CobW C-terminal domain-containing protein (PA4604), Pseudomonas aeruginosa

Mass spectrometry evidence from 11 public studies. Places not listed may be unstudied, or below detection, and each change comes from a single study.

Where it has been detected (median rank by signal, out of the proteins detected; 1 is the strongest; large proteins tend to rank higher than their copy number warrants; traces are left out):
cultured cells (Pseudomonas aeruginosa with Pseudomonas phage phiKZ) — #1400 of 3000 (2 studies, 1300 to 1600)
cultured cells — #1500 of 3100 (8 studies, middle half 1200 to 1600)
cultured cells (Pseudomonas aeruginosa with Pseudomonas phage WCHPA-P1) — #1900 of 3400 (1 study)

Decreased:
Pseudomonas aeruginosa clinical isolate LESB58 grown in cation-adjusted Mueller-Hinton broth; hydrogen peroxide (2 h) vs untreated 2 h control: 1.6x (n=4)

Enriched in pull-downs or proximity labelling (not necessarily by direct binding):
probe-labelled, biotin-enriched proteins from Pseudomonas aeruginosa PAO1 cells; heme probe IW02 vs DMSO: 2.2x (n=4)